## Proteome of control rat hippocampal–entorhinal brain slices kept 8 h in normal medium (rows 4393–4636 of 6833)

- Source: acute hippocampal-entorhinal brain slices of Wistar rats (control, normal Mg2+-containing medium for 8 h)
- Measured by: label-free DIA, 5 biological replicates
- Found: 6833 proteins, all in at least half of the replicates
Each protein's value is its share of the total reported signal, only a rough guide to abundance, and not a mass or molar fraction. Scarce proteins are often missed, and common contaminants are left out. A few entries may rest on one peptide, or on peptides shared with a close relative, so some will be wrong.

| Rank | Id | Description | Amount (ppm) |
| --- | --- | --- | --- |
| 4393 | Otud7b | Ubiquitinyl hydrolase 1 | 12 |
| 4394 | Sugp1 | SURP and G-patch domain-containing protein 1 | 12 |
| 4395 | Vps28 | Vacuolar protein sorting-associated protein 28 homolog | 12 |
| 4396 | A0A8I6AP98 | Methyltransferase-like 27 | 12 |
| 4397 | Plekha5 | Pleckstrin homology domain-containing A5 | 12 |
| 4398 | Abcf3 | ATP-binding cassette sub-family F member 3 | 12 |
| 4399 | A0A8I5ZW75 |  | 12 |
| 4400 | Mrps31 | Small ribosomal subunit protein mS31 | 12 |
| 4401 | Snrpc | U1 small nuclear ribonucleoprotein C | 12 |
| 4402 | Parp4 | Poly [ADP-ribose] polymerase | 12 |
| 4403 | Tmlhe | Trimethyllysine dioxygenase, mitochondrial | 12 |
| 4404 | Q5U2U8 | BAG cochaperone 3 | 12 |
| 4405 | Cnnm2 | Metal transporter CNNM2 | 12 |
| 4406 | Arhgap39 | Rho GTPase-activating protein 39 | 12 |
| 4407 | Prkab2 | 5'-AMP-activated protein kinase subunit beta-2 | 12 |
| 4408 | Acvr1b | Activin receptor type-1B | 12 |
| 4409 | Fam98a | Protein FAM98A | 12 |
| 4410 | Recql | ATP-dependent DNA helicase Q1 | 12 |
| 4411 | Ggps1 | Geranylgeranyl pyrophosphate synthase | 12 |
| 4412 | Lama4 | Laminin subunit alpha 4 | 12 |
| 4413 | Cyp7b1 | 25-hydroxycholesterol 7-alpha-hydroxylase | 12 |
| 4414 | Rasgef1a | RasGEF domain family, member 1A | 12 |
| 4415 | Q5BK21 | Transmembrane 7 superfamily member 2 | 12 |
| 4416 | Xpnpep3 | Xaa-Pro aminopeptidase 3 | 12 |
| 4417 | Smarcb1 | SWI/SNF-related matrix-associated actin-dependent regulator of chromatin subfamily B member 1 | 12 |
| 4418 | Ns5atp4 | LOC361985 protein | 12 |
| 4419 | Rilpl1 | RILP-like protein 1 | 12 |
| 4420 | Fbxl15 | F-box/LRR-repeat protein 15 | 12 |
| 4421 | Dipk1b | Divergent protein kinase domain 1B | 12 |
| 4422 | Kif13a | Kinesin family member 13A | 12 |
| 4423 | A0A8I5YBM5 | Ubiquitin-conjugating enzyme E2G 2 | 12 |
| 4424 | Xab2 | Pre-mRNA-splicing factor SYF1 | 12 |
| 4425 | C9h2orf88 | Small membrane A-kinase anchor protein | 12 |
| 4426 | Map2k7 | Dual specificity mitogen-activated protein kinase kinase 7 | 12 |
| 4427 | Fam219a | Family with sequence similarity 219, member A | 12 |
| 4428 | Abcd2 | ATP-binding cassette sub-family D member 2 | 12 |
| 4429 | Ccm2 | CCM2 scaffold protein | 12 |
| 4430 | G4 | Uncharacterized protein C6orf47 homolog | 12 |
| 4431 | Cdip1 | Cell death-inducing p53-target protein 1 | 12 |
| 4432 | Map4k4 | Mitogen-activated protein kinase kinase kinase kinase 4 | 12 |
| 4433 | Commd7 | COMM domain-containing 7 | 12 |
| 4434 | B2RYP8 | Gamma-tubulin complex component | 12 |
| 4435 | Man2a2 | Alpha-mannosidase | 12 |
| 4436 | Fitm2 | Fat storage-inducing transmembrane protein 2 | 12 |
| 4437 | Gdpgp1 | GDP-D-glucose phosphorylase 1 | 12 |
| 4438 | Klhl11 | Kelch-like 11 (Drosophila) (Predicted) | 12 |
| 4439 | Chchd10 | Coiled-coil-helix-coiled-coil-helix domain-containing 10 | 12 |
| 4440 | Dyrk1a | Dual specificity tyrosine-phosphorylation-regulated kinase 1A | 12 |
| 4441 | Exd2 | Exdl2 protein | 12 |
| 4442 | Q9EPH3 | Putative myosin IIC | 12 |
| 4443 | Rps27l | Small ribosomal subunit protein eS27-like | 12 |
| 4444 | P70620 | Nonmuscle myosin heavy chain B | 12 |
| 4445 | Prrc2a | Protein PRRC2A | 12 |
| 4446 | Gigyf2 | GRB10-interacting GYF protein 2 | 12 |
| 4447 | Atp11a | Phospholipid-transporting ATPase | 12 |
| 4448 | Bnip1 | Vesicle transport protein SEC20 | 12 |
| 4449 | Cbln1 | Cerebellin-1 | 12 |
| 4450 | Ttc9c | Tetratricopeptide repeat protein 9C | 12 |
| 4451 | Stk11 | Serine/threonine-protein kinase STK11 | 12 |
| 4452 | Itgam | Integrin alpha M | 12 |
| 4453 | Ssbp2 | Single-stranded DNA-binding protein 2 | 12 |
| 4454 | S1pr5 | Sphingosine 1-phosphate receptor 5 | 12 |
| 4455 | A0A8I5ZU99 | Protein phosphatase 1 (Formerly 2C)-like (Predicted) | 12 |
| 4456 | Vasp | Vasodilator-stimulated phosphoprotein | 12 |
| 4457 | Scn3a | Sodium channel protein type 3 subunit alpha | 12 |
| 4458 | Mtres1 | Mitochondrial transcription rescue factor 1 | 12 |
| 4459 | Reep6 | Receptor expression-enhancing protein 6 | 12 |
| 4460 | A0A8I6AH21 | Mitochondrial ribosomal protein S28 | 12 |
| 4461 | Vwa1 | von Willebrand factor A domain-containing protein 1 | 12 |
| 4462 | Sema4d | Semaphorin 4D | 12 |
| 4463 | Cbr4 | 3-oxoacyl-[acyl-carrier-protein] reductase | 12 |
| 4464 | Leprotl1 | Leptin receptor overlapping transcript-like 1 | 12 |
| 4465 | Spag7 | Sperm-associated antigen 7 | 12 |
| 4466 | Cbx1 | Chromobox 1 | 12 |
| 4467 | Dkc1 | H/ACA ribonucleoprotein complex subunit DKC1 | 12 |
| 4468 | Rap2ip | Rap2ip protein | 12 |
| 4469 | Ubac1 | Ubiquitin-associated domain-containing protein 1 | 12 |
| 4470 | R3hdm2 | R3H domain-containing 2 | 12 |
| 4471 | A0A0G2K7E7 | Protein transport protein Sec61 subunit gamma | 12 |
| 4472 | Pex11b | Peroxisomal biogenesis factor 11 beta | 12 |
| 4473 | Tmem63b | Transmembrane protein 63B | 12 |
| 4474 | C9h2orf69 | Similar to CG31122-PA | 12 |
| 4475 | Slc38a1 | Sodium-coupled neutral amino acid symporter 1 | 12 |
| 4476 | Smpd1 | Sphingomyelin phosphodiesterase | 12 |
| 4477 | Nubp1 | Cytosolic Fe-S cluster assembly factor NUBP1 | 12 |
| 4478 | Mapk8ip1 | C-Jun-amino-terminal kinase-interacting protein 1 | 12 |
| 4479 | Kcnip2 | A-type potassium channel modulatory protein KCNIP2 | 12 |
| 4480 | A0A8I5ZVU1 | Uridine-cytidine kinase | 12 |
| 4481 | Cmc1 | COX assembly mitochondrial protein | 12 |
| 4482 | Plpp1 | Phospholipid phosphatase 1 | 12 |
| 4483 | Usp19 | Ubiquitin carboxyl-terminal hydrolase 19 | 12 |
| 4484 | Tubgcp3 | Gamma-tubulin complex component | 12 |
| 4485 | D4A533 | Transmembrane anterior posterior transformation 1 | 12 |
| 4486 | Chdh | Choline dehydrogenase, mitochondrial | 12 |
| 4487 | Mettl13 | EEF1A lysine and N-terminal methyltransferase | 12 |
| 4488 | Prkag1 | 5'-AMP-activated protein kinase subunit gamma-1 | 12 |
| 4489 | Timm21 | Mitochondrial import inner membrane translocase subunit Tim21 | 12 |
| 4490 | Slc7a1 | Ecotropic retrovirus receptor | 12 |
| 4491 | Fam171a1 | Family with sequence similarity 171, member A1 | 12 |
| 4492 | Tatdn1 | TatD DNase domain-containing 1 | 12 |
| 4493 | Mrps25 | Small ribosomal subunit protein mS25 | 12 |
| 4494 | Tmem62 | Transmembrane protein 62 | 12 |
| 4495 | Fryl | FRY-like transcription coactivator | 12 |
| 4496 | Sspn | Sarcospan | 12 |
| 4497 | Nqo2 | Ribosyldihydronicotinamide dehydrogenase [quinone] | 12 |
| 4498 | Rbms1 | RNA-binding motif, single-stranded-interacting protein 1 | 12 |
| 4499 | Gpc5 | Glypican 5 | 12 |
| 4500 | Hyi | Putative hydroxypyruvate isomerase | 12 |
| 4501 | Samd8 | RCG41866, isoform CRA_b | 12 |
| 4502 | Rrm1 | Ribonucleoside-diphosphate reductase | 12 |
| 4503 | Wdr33 | Pre-mRNA 3' end processing protein WDR33 | 12 |
| 4504 | A0A8I6A0Y8 | Zinc finger protein 431-like | 12 |
| 4505 | Pyurf | Protein preY, mitochondrial | 12 |
| 4506 | Dnajb5 | DnaJ heat shock protein family (Hsp40) member B5 | 11 |
| 4507 | Mrpl24 | Large ribosomal subunit protein uL24m | 11 |
| 4508 | Kcnj4 | Inward rectifier potassium channel 4 | 11 |
| 4509 | Borcs6 | BLOC-1-related complex subunit 6 | 11 |
| 4510 | Lmtk2 | Lemur tyrosine kinase 2 | 11 |
| 4511 | Ccz1 | CCZ1 homolog B, vacuolar protein-trafficking and biogenesis-associated | 11 |
| 4512 | Ubxn1 | UBX domain-containing protein 1 | 11 |
| 4513 | Arf2 | ADP-ribosylation factor 2 | 11 |
| 4514 | Map3k5 | Mitogen-activated protein kinase kinase kinase | 11 |
| 4515 | Akap17a | A-kinase-anchoring protein 17A | 11 |
| 4516 | Erbb4 | Receptor tyrosine-protein kinase erbB-4 | 11 |
| 4517 | Lipa | Lysosomal acid lipase/cholesteryl ester hydrolase | 11 |
| 4518 | Cdh12 | Cadherin 12 | 11 |
| 4519 | Anapc1 | Anaphase-promoting complex subunit 1 | 11 |
| 4520 | Gabrg1 | Gamma-aminobutyric acid receptor subunit gamma-1 | 11 |
| 4521 | D3ZL45 | Similar to RIKEN cDNA B630019K06 | 11 |
| 4522 | P33monox | Putative monooxygenase p33MONOX | 11 |
| 4523 | Arih2 | RBR-type E3 ubiquitin transferase | 11 |
| 4524 | Mars2 | Methionine--tRNA ligase, mitochondrial | 11 |
| 4525 | Lpcat3 | Lysophospholipid acyltransferase 5 | 11 |
| 4526 | Nop10 | Nucleolar protein 10 | 11 |
| 4527 | Rab26 | Ras-related protein Rab-26 | 11 |
| 4528 | Ankrd46 | Ankyrin repeat domain-containing protein 46 | 11 |
| 4529 | Stk25 | Serine/threonine kinase 25 | 11 |
| 4530 | Mrpl1 | Mitochondrial ribosomal protein L1 | 11 |
| 4531 | Tspan6 | Tetraspanin | 11 |
| 4532 | Necap2 | Adaptin ear-binding coat-associated protein 2 | 11 |
| 4533 | Ppp1r14b | Protein phosphatase 1 regulatory subunit 14B | 11 |
| 4534 | A0A8I6AFB3 | GATA zinc finger domain-containing 2B | 11 |
| 4535 | C9h2orf72 | Similar to human chromosome 2 open reading frame 72 | 11 |
| 4536 | D3ZHQ1 | Dipeptidylpeptidase 8 | 11 |
| 4537 | Th | Tyrosine 3-monooxygenase | 11 |
| 4538 | Ttc3 | E3 ubiquitin-protein ligase TTC3 | 11 |
| 4539 | Atg4b | Cysteine protease ATG4B | 11 |
| 4540 | Brcc3 | Lys-63-specific deubiquitinase BRCC36 | 11 |
| 4541 | Morn4 | MORN repeat-containing protein 4 | 11 |
| 4542 | Bcap29 | B-cell receptor-associated protein | 11 |
| 4543 | Phka1 | Phosphorylase b kinase regulatory subunit alpha, skeletal muscle isoform | 11 |
| 4544 | Mipep | Mitochondrial intermediate peptidase | 11 |
| 4545 | Ttc39c | Tetratricopeptide repeat protein 39C | 11 |
| 4546 | Htatsf1 | HIV TAT specific factor 1 (Predicted) | 11 |
| 4547 | Man2b1 | Alpha-mannosidase | 11 |
| 4548 | Rps6ka2 | Ribosomal protein S6 kinase | 11 |
| 4549 | Pisd | Phosphatidylserine decarboxylase proenzyme, mitochondrial | 11 |
| 4550 | Yme1l1 | ATP-dependent zinc metalloprotease YME1L1 | 11 |
| 4551 | Pin4 | Peptidyl-prolyl cis-trans isomerase | 11 |
| 4552 | Reln | Reelin | 11 |
| 4553 | Q9WTU8 | Neuronal calcium channel alpha 1E subunit | 11 |
| 4554 | Zc3h4 | Zinc finger CCCH-type-containing 4 | 11 |
| 4555 | A0A8I6A331 | Cornichon family AMPA receptor auxiliary protein 4 | 11 |
| 4556 | Cd44 | CD44 antigen | 11 |
| 4557 | Degs1 | Sphingolipid delta(4)-desaturase DES1 | 11 |
| 4558 | Luc7l2 | LUC7-like 2 (S. cerevisiae) | 11 |
| 4559 | Smim12 | Small integral membrane protein 12 | 11 |
| 4560 | D3ZTR1 | Mitochondrial ribosomal protein S17 | 11 |
| 4561 | Fgg | Fibrinogen gamma chain | 11 |
| 4562 | Q4KM83 | Nuclear receptor 2C2-associated protein | 11 |
| 4563 | Edc3 | Enhancer of mRNA-decapping protein 3 | 11 |
| 4564 | Pcsk2 | Neuroendocrine convertase 2 | 11 |
| 4565 | Adcy3 | Adenylate cyclase type 3 | 11 |
| 4566 | Pals1 | Protein PALS1 | 11 |
| 4567 | Ciao1 | Probable cytosolic iron-sulfur protein assembly protein CIAO1 | 11 |
| 4568 | A0A0G2K9G3 | Mitochondrial ribosomal protein S24 | 11 |
| 4569 | Ogn | Mimecan | 11 |
| 4570 | Nudt16 | Nudt16 protein | 11 |
| 4571 | Sos1 | SOS Ras/Rac guanine nucleotide exchange factor 1 | 11 |
| 4572 | Dennd10 | DENN domain-containing 10 | 11 |
| 4573 | Prkci | Protein kinase C iota type | 11 |
| 4574 | Krtcap2 | Dolichyl-diphosphooligosaccharide--protein glycosyltransferase subunit KCP2 | 11 |
| 4575 | Col18a1 | Collagen type XVIII alpha 1 chain | 11 |
| 4576 | Cherp | Calcium homeostasis endoplasmic reticulum protein | 11 |
| 4577 | Lsm14a | LSM14A mRNA-processing body assembly factor | 11 |
| 4578 | Raver1 | Ribonucleoprotein PTB-binding 1 | 11 |
| 4579 | Rcan2 | Calcipressin-2 | 11 |
| 4580 | Ptrh2 | Aminoacyl-tRNA hydrolase | 11 |
| 4581 | Nol9 | Nucleolar protein 9 | 11 |
| 4582 | Trappc12 | Trafficking protein particle complex subunit 12 | 11 |
| 4583 | Nudcd1 | NudC domain-containing protein 1 | 11 |
| 4584 | Nudt5 | ADP-sugar pyrophosphatase | 11 |
| 4585 | Snrk | SNF-related serine/threonine-protein kinase | 11 |
| 4586 | Peg3 | Paternally-expressed 3 | 11 |
| 4587 | Lman2l | Lectin, mannose-binding 2-like | 11 |
| 4588 | Plxdc2 | Plexin domain-containing 2 | 11 |
| 4589 | Ttl | Tubulin--tyrosine ligase | 11 |
| 4590 | Acot1 | Acyl-coenzyme A thioesterase 1 | 11 |
| 4591 | O88521 | 190 kDa ankyrin isoform | 11 |
| 4592 | Smim13 | Small integral membrane protein 13 | 11 |
| 4593 | Lhfpl4 | LHFPL tetraspan subfamily member 4 protein | 11 |
| 4594 | Ythdf3 | YTH N(6)-methyladenosine RNA-binding protein 3 | 11 |
| 4595 | Tub | Tubby protein homolog | 11 |
| 4596 | Rab3ip | Rab-3A-interacting protein | 11 |
| 4597 | Coq2 | 4-hydroxybenzoate polyprenyltransferase, mitochondrial | 11 |
| 4598 | Trappc2b | Trafficking protein particle complex subunit 2B | 11 |
| 4599 | Flrt2 | Leucine-rich repeat transmembrane protein FLRT2 | 11 |
| 4600 | Ppp4r4 | Protein phosphatase 4, regulatory subunit 4 | 11 |
| 4601 | F1LY04 | Non-specific serine/threonine protein kinase | 11 |
| 4602 | Grm8 | Metabotropic glutamate receptor 8 | 11 |
| 4603 | Ggact | Gamma-glutamylaminecyclotransferase | 11 |
| 4604 | Eif2b5 | Translation initiation factor eIF2B subunit epsilon | 11 |
| 4605 | Camk2n1 | Calcium/calmodulin-dependent protein kinase II inhibitor 1 | 11 |
| 4606 | Gigyf1 | GRB10-interacting GYF protein 1 | 11 |
| 4607 | Coq8a | Atypical kinase COQ8A, mitochondrial | 11 |
| 4608 | Rtl8a | Retrotransposon Gag-like 8A | 11 |
| 4609 | Faf1 | FAS-associated factor 1 | 11 |
| 4610 | Bola3 | BolA family member 3 | 11 |
| 4611 | Q6AY72 | UPF0449 protein C19orf25 homolog | 11 |
| 4612 | Polr2c | Polymerase (RNA) II (DNA directed) polypeptide C, 33kDa | 11 |
| 4613 | Rab28 | Ras-related protein Rab-28 | 11 |
| 4614 | Gnpat | Dihydroxyacetone phosphate acyltransferase | 11 |
| 4615 | Snx13 | Sorting nexin 13 | 11 |
| 4616 | Fga | Fibrinogen alpha chain | 11 |
| 4617 | Cdk5rap3 | CDK5 regulatory subunit-associated protein 3 | 11 |
| 4618 | Timm17b | Translocase of inner mitochondrial membrane 17b | 11 |
| 4619 | Srsf11 | Serine and arginine-rich-splicing factor 11 | 11 |
| 4620 | Sdf2 | Stromal cell derived factor 2 (Predicted), isoform CRA_b | 11 |
| 4621 | Ahi1 | Jouberin | 11 |
| 4622 | Micall1 | MICAL-like protein 1 | 11 |
| 4623 | Stk38 | Serine/threonine kinase 38 | 11 |
| 4624 | Celf5 | CUGBP, Elav-like family member 5 | 11 |
| 4625 | Maged1 | Melanoma-associated antigen D1 | 11 |
| 4626 | Dennd5a | DENN domain-containing protein 5A | 11 |
| 4627 | Col6a2 | Collagen type VI alpha 2 chain | 11 |
| 4628 | Kazn | Kazrin | 11 |
| 4629 | Glmn | FKBP-associated protein, isoform CRA_a | 11 |
| 4630 | Ace | Angiotensin-converting enzyme | 11 |
| 4631 | Cdc37l1 | Hsp90 co-chaperone Cdc37-like 1 | 10 |
| 4632 | Amfr | Autocrine motility factor receptor | 10 |
| 4633 | Slc35b4 | Solute carrier family 35 member B4 | 10 |
| 4634 | Cyp2d4 | Cytochrome P450 2D4 | 10 |
| 4635 | Pttg1ip | Pituitary tumor-transforming gene 1 protein-interacting protein | 10 |
| 4636 | Hectd1 | E3 ubiquitin-protein ligase | 10 |